5567259, 6-phosphogluconate dehydrogenase, decarboxylating, Aedes aegypti

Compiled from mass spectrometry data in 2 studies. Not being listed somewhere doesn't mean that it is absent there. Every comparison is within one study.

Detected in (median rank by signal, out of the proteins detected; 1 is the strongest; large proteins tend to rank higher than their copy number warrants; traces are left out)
* embryo (Aedes aegypti with Wolbachia pipientis); rank 110 of 1000 (1 study)
* testis (Aedes aegypti with Wolbachia pipientis); rank 370 of 2400 (1 study)
* Aag-2 cells; rank 550 of 1400 (1 study)
* Aag-2 cells (Aedes aegypti with Chikungunya virus); rank 570 of 1300 (1 study)

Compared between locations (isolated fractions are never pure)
* Aedes aegypti; early embryo vs testis: 2x higher (n=3)